## Mus musculus Pre-mRNA-splicing factor SLU7 (Slu7) [Q8BHJ9]

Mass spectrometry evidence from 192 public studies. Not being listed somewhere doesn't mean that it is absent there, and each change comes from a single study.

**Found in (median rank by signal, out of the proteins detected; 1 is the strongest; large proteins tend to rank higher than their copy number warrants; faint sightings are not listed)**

• small intestine — #850 of 6900 (1 study)
• E0771 cells — #1300 of 6000 (1 study)
• ML-1 cells — #1400 of 7000 (1 study)
• MH22a cells — #1600 of 6300 (1 study)
• lymph node T cells — #1800 of 7000 (1 study)
• natural killer cells — #1800 of 4600 (1 study)
• naive CD8+ T cells — #1900 of 4700 (2 studies, 1900 to 2000)
• Th2 cells — #2400 of 7200 (2 studies, 2200 to 2700)
• T cells — #2300 of 6100 (3 studies, 2000 to 3600)
• B cells — #2400 of 6800 (2 studies, 1600 to 3200)
• activated splenocytes — #2100 of 5000 (1 study)
• naive CD4+ T cells — #1900 of 4200 (2 studies, 1800 to 2100)
• B16-F10 cells — #2600 of 7400 (1 study)
• cortical GFP-negative cells — #2100 of 4700 (1 study)
• blood progenitor cells — #2900 of 8300 (1 study)
• CD8+ T cells — #2700 of 6700 (11 studies, middle half 2100 to 3500)
• colon epithelium (Mus musculus with Citrobacter rodentium) — #2700 of 6300 (1 study)
• preMegE bone marrow progenitors — #2200 of 4200 (1 study)
• microglia — #2800 of 7000 (5 studies, 2400 to 4300)
• peritoneal mast cells — #2300 of 4700 (1 study)
• hepatoma cells — #3200 of 8600 (1 study)
• CD4+ T cells — #2900 of 7100 (6 studies, 1700 to 3300)
• pluripotent stem cells — #2900 of 7000 (1 study)
• NSC-34 cells — #2800 of 6300 (1 study)
• preCFU-E bone marrow progenitors — #2400 of 4400 (1 study)
• spermatogonia — #2800 of 5900 (2 studies, 2400 to 3200)
• forebrain excitatory neurons — #2500 of 4700 (1 study)
• NIH-3T3 cells — #2900 of 6200 (4 studies, 2500 to 3900)
• peritoneal exudate cells — #2500 of 4700 (1 study)
• round spermatids — #3100 of 7000 (1 study)
• spleen B cells — #2800 of 5900 (2 studies, 2800 to 2900)
• testis — #3400 of 8500 (4 studies, 3100 to 5900)
• spermatocytes — #3100 of 7000 (1 study)
• MutuDC cells — #3000 of 6400 (1 study)
• marginal zone B cells — #2700 of 4900 (1 study)
• splenic marginal zone B cells — #2700 of 4900 (1 study)
• Th17 cells — #3000 of 6000 (1 study)
• neural stem cells — #3000 of 6200 (2 studies, 1900 to 4100)
• activated CD4+ T cells — #2600 of 4600 (2 studies)
• B16 cells — #2900 of 5600 (1 study)
• embryonic stem cells — #2800 of 5300 (19 studies, middle half 2300 to 3200)
• bone marrow-derived macrophages — #3300 of 7000 (2 studies, 2900 to 3600)
• bone marrow neutrophils — #2600 of 4200 (1 study)
• colon epithelial cells — #3400 of 7300 (2 studies, 3200 to 3600)
• glomerulus — #2600 of 4000 (1 study)
• Ba/F3 cells — #3000 of 5300 (2 studies, 2500 to 3400)
• mIMCD-3 cells — #2900 of 5100 (2 studies, 2800 to 3000)
• posterior presomitic mesoderm — #3500 of 7400 (1 study)
• embryonic fibroblasts — #3400 of 6700 (11 studies, middle half 2100 to 4600)
• embryo head — #3500 of 7400 (1 study)
• somites — #3600 of 7500 (1 study)
• pancreatic cancer cells — #3500 of 7100 (1 study)
• astrocytes — #3300 of 6200 (1 study)
• N9 microglia — #3300 of 6300 (1 study)
• γδT17 cells — #3300 of 6100 (1 study)
• CLU177 cells — #2700 of 4100 (1 study)
• neocortex — #3100 of 5100 (1 study)
• striatum — #3700 of 7700 (2 studies, 3700 to 3800)
• anterior presomitic mesoderm — #3700 of 7500 (1 study)
• hepatocytes — #3500 of 6600 (3 studies, 2500 to 3700)
• LLC cells — #3200 of 5500 (1 study)
• podocytes — #3800 of 7400 (1 study)
• immortalized bone marrow-derived macrophages — #3300 of 5700 (2 studies, 2800 to 3900)
• activated B cells — #3900 of 7800 (2 studies, 3200 to 4600)
• cortical neurons (Mus musculus with West Nile virus) — #3100 of 4800 (1 study)
• cortical neurons — #3700 of 6900 (3 studies, 2300 to 4600)
• lung adenocarcinoma cells — #3400 of 5500 (1 study)
• cardiac outflow tract — #3600 of 6200 (1 study)
• cytotoxic T cells — #3700 of 6700 (4 studies, 3200 to 4600)
• J774A.1 cells — #3600 of 5900 (1 study)
• liver — #3700 of 6300 (8 studies, middle half 2800 to 4500)
• BV-2 cells — #3700 of 6200 (3 studies, 3700 to 5400)
• CGR8 cells — #3700 of 6000 (1 study)
• iKras PDAC cells — #3400 of 5100 (1 study)
• gastruloids — #3400 of 5000 (1 study)
• ovary — #4200 of 7900 (1 study)
• hematopoietic progenitor cells — #3900 of 6600 (1 study)
• small cell lung cancer cells — #3700 of 5700 (1 study)
• IMG microglial cells — #4300 of 7700 (2 studies, 4000 to 4600)
• muscle stem cells — #3700 of 5900 (2 studies, 3100 to 4400)
• retina — #4000 of 6500 (4 studies, 1700 to 4600)
• RAW264.7 cells — #3900 of 6200 (1 study)
• Hepa 1-6 cells — #3900 of 6100 (2 studies, 2800 to 5000)
• bEnd.3 cells — #3700 of 5600 (1 study)
• thymus — #4400 of 7900 (2 studies, 4300 to 4500)
• liver sinusoidal endothelial cells — #4000 of 6500 (1 study)
• fibroblasts — #4000 of 6400 (2 studies, 3000 to 5000)
• lung — #4800 of 9100 (3 studies, 4000 to 6700)
• AML cells — #3800 of 5600 (1 study)
• cortical astrocytes — #4100 of 6500 (1 study)
• embryonic cerebral cortex — #4000 of 6200 (2 studies, 3300 to 4700)
• LM3 cells — #3900 of 5800 (1 study)
• bone marrow inflammatory monocytes — #4300 of 6700 (1 study)
• tenocytes — #4100 of 6200 (1 study)
• primary neurons — #5000 of 9200 (1 study)
• brain — #5200 of 9400 (3 studies, 4300 to 6100)
• glomeruli — #5300 of 9700 (1 study)
• peritoneal macrophages — #4600 of 6800 (1 study)
• kidney — #5200 of 8700 (2 studies, 3900 to 6600)
• C2C12 cells — #4900 of 7200 (1 study)
• forebrain — #5000 of 7600 (1 study)
• spinal cord macrophages — #5300 of 8400 (1 study)
• spleen — #5600 of 8300 (5 studies, 3200 to 5600)
• pancreas — #5500 of 7900 (1 study)

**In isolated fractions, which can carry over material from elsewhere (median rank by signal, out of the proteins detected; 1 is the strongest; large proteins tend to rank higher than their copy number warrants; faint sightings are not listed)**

• embryonic stem cells, chromatin — #640 of 5400 (2 studies, 440 to 840)
• liver, pericentric heterochromatin — #610 of 2100 (1 study)
• embryonic stem cells, nucleus — #1000 of 4900 (2 studies, 820 to 1200)
• embryonic stem cells, mitotic chromosomes — #880 of 3100 (1 study)
• early differentiated embryonic stem cells, chromatin — #1200 of 4200 (1 study)
• pluripotent stem cells, chromatin — #1500 of 5600 (1 study)

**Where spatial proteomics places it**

• nucleus, non-chromatin — E14TG2a cells
• nucleus — liver

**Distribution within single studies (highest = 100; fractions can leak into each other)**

• microglia 100, BV-2 cells 15, cultured microglia 8
• fractions of neural stem cells: nucleus 100, whole 39, cytosol 36
• cerebellum 100, olfactory bulb 58, tectum 56, striatum 51, down to frontal cortex 48

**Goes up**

• 48 h vs 0 h — mouse embryonic stem cell-derived gastruloids — 1.7-fold (n=3)
• 96 h vs 0 h — mouse embryonic stem cell-derived gastruloids — 1.9-fold (n=3)
• 120 h vs 0 h — mouse embryonic stem cell-derived gastruloids — 1.6-fold (n=3)
• LPS (12 h) vs untreated — immortalised bone marrow-derived macrophages (iBMDM) from mice, control sgRNA — 1.5-fold (n=4)
• wild-type Citrobacter rodentium infection vs uninfected — intestinal epithelial cells isolated from the colon of mice — 1.3-fold (n=2)
• Psmb7 knockout vs ROSA control knockout, untreated — RAW264.7-Dox-Cas9 mouse macrophage cells with Cas9 induced by doxycycline — 1.6-fold (n=3)
• Psmb7 knockout vs ROSA control knockout, both stimulated with LPS — RAW264.7-Dox-Cas9 mouse macrophage cells with Cas9 induced by doxycycline — 1.8-fold (n=3)

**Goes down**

• TLR9 ligand added vs none, in wild-type B cells stimulated with anti-IgM and anti-CD40 — splenic CD23+ B cells from mice, purified and stimulated in vitro — 1.3-fold (n=4)
• TLR9 ligand added vs none, in Rock1 knockout B cells stimulated with anti-IgM and anti-CD40 — splenic CD23+ B cells from mice, purified and stimulated in vitro — 1.3-fold (n=4)
• postnatal day 5 vs day 2 — oocytes isolated from mouse ovaries — quantified only in P2 (n=6)
• 24 h 2D culture of primary hepatocytes vs whole liver — primary hepatocytes isolated from liver of adult male C57BL/6NTac mice and 2D-cultured vs liver of adult male C57BL/6NTac mice — 1.6-fold (n=8)
• IFN-γ activation vs resting — phagosomes isolated from RAW264.7 mouse macrophages — quantified only in resting (n=3)

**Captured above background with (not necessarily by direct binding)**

• HA-IKZF1 wild-type pull-down vs control cells pull-down — anti-HA pull-downs from mouse B3 pre-B cells — 37-fold (n=3)
• BirA*-Roquin-1 pull-down vs BirA* alone — streptavidin pull-downs of BirA*-fusion proximity labeling in mouse embryonic fibroblasts (MEFs) — 2.1-fold (n=4)
• MCM2-TurboID pull-down vs control — streptavidin pull-downs of biotinylated proteins from S-phase synchronized mouse NIH3T3 cells — quantified only in MCM2 (n=2)
• POLE3-TurboID pull-down vs control — streptavidin pull-downs of biotinylated proteins from S-phase synchronized mouse NIH3T3 cells — quantified only in POLE3 (n=2)

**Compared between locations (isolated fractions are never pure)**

• cerebellum vs frontal cortex — Mus musculus — 2-fold higher (n=8)
• GFP-positive interneurons vs GFP-negative cells, both sham — Mus musculus — 1.7-fold lower (n=6)
• lung vs liver, ZT7 — Mus musculus nuclear extract — 2.4-fold lower (n=3)
• nucleus vs whole cell input — mouse neural stem cells — 2.6-fold higher (n=4)
• nucleus vs cytosol — mouse neural stem cells — 2.7-fold higher (n=4)

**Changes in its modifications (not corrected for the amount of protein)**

• S215 phosphorylation (Q8BHJ9): chronic insulin vs untreated, both insulin-stimulated — mouse 3T3-L1 adipocytes differentiated in culture — 1.6-fold higher (n=4)
• S215 phosphorylation (Q8BHJ9): JAK2 V617F vs wild-type JAK2, both untreated — mouse Ba/F3 pro-B cells expressing JAK2 — 2.6-fold lower (n=4)
• S215 phosphorylation (Q8BHJ9): EPO vs untreated, wild-type JAK2 — mouse Ba/F3 pro-B cells expressing JAK2 — 1.5-fold lower (n=4)
• S512 phosphorylation (Q8BHJ9): 4OHT induction of cRAF-ErT2 (2 h) vs non-induced, both with DMSO — Erk1-knockout, Erk2-null mouse embryonic stem cells expressing analogue-sensitive Erk2 Q103A and inducible cRAF-ErT2 — 3.4-fold lower (n=3)
• S514 phosphorylation (Q8BHJ9): 4OHT induction of cRAF-ErT2 (2 h) vs non-induced, both with DMSO — Erk1-knockout, Erk2-null mouse embryonic stem cells expressing analogue-sensitive Erk2 Q103A and inducible cRAF-ErT2 — 3.5-fold lower (n=3)
• S514 phosphorylation (Q8BHJ9): pilocarpine-induced status epilepticus vs mock treatment, both 4 h after, diazepam given to both — hippocampus of adult male C57BL/6N mice — 2.6-fold lower (n=4)